## Sphingolipids in paw skin of aged male C57BL/6J mice on a control diet

Paw skin was taken from aged male C57BL/6J mice kept on a standard control diet, with the tissue freeze-clamped. Sphingolipids were measured with a targeted panel covering sphingomyelins, ceramides, dihydroceramides, hexosylceramides, lactosylceramide and sphingoid bases. The panel also includes 1-deoxysphingolipids. These form when serine palmitoyltransferase condenses palmitoyl-CoA with alanine instead of serine, and cells cannot break them down by the usual route.

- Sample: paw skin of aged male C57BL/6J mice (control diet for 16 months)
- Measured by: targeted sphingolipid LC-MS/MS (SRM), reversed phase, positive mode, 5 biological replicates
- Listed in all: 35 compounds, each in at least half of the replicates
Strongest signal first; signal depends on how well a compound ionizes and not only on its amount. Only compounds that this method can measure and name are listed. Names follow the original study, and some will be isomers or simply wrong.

- SM 34:1
- SM 42:2
- SM 36:1
- SM 38:1
- SM 42:1
- Cer 18:1;O2/24:0
- SM 32:1
- HexCer 18:1;O2/18:0
- HexCer 18:1;O2/20:0
- Cer 18:1;O2/22:0
- HexCer 18:1;O2/16:0
- Cer 18:1;O2/24:1
- SM 34:2
- Cer 18:1;O2/20:0
- Cer 18:1;O2/26:0
- Cer 18:1;O2/16:0
- SM 36:2
- Cer 18:1;O2/18:0
- Cer 18:0;O2/20:0
- Sphinganine
- Cer 18:1;O2/23:0
- Cer 18:0;O2/24:0
- SM 38:2
- Cer 18:0;O2/22:0
- Cer 18:0;O2/18:0
- 1-Deoxysphinganine
- Cer 18:1;O2/18:1
- Cer 18:0;O/22:0
- Cer 18:0;O2/16:0
- LacCer 18:1;O2/18:0
- Cer 18:1;O2/14:0
- Cer 18:1;O2/16:1
- Cer 18:0;O/20:0
- SM 32:2
- Cer 18:0;O/18:0

Sphingomyelins lead the list, with SM 34:1 and SM 42:2 at the top, followed by the very-long-chain ceramide Cer 18:1;O2/24:0 and hexosylceramides. The 1-deoxy species (1-deoxysphinganine and the Cer 18:0;O series) are among the lowest signals. Each species has its own response in targeted ion monitoring, so the ranking across lipid classes is only approximate.